## Tc00.1047053508827.70 40S ribosomal protein S17, putative in Trypanosoma cruzi

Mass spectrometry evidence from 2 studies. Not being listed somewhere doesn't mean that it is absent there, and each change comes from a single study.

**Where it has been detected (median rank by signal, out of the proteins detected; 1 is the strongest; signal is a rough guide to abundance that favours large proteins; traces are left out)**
* amastigotes [rank 120 of 4700 (1 study)]
* trypomastigotes [rank 270 of 3400 (1 study)]
* epimastigotes [rank 730 of 7500 (1 study)]
* cultured cells (Trypanosoma cruzi with Rattus norvegicus) [rank 1000 of 3100 (1 study)]
* cultured cells [rank 1400 of 3200 (1 study)]

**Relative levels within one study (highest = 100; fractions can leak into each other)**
* amastigotes 100, trypomastigotes 53, epimastigotes 18

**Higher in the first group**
* amastigote vs epimastigote stage [Trypanosoma cruzi CL Brener parasites]: 5-fold (n=8)
* cell-derived trypomastigotes vs epimastigotes [Trypanosoma cruzi Sylvio X10 cell culture-derived trypomastigotes from infected H9-C2 cardiomyocyte cultures vs Trypanosoma cruzi Sylvio X10 epimastigotes from axenic culture]: 4.1-fold (n=4)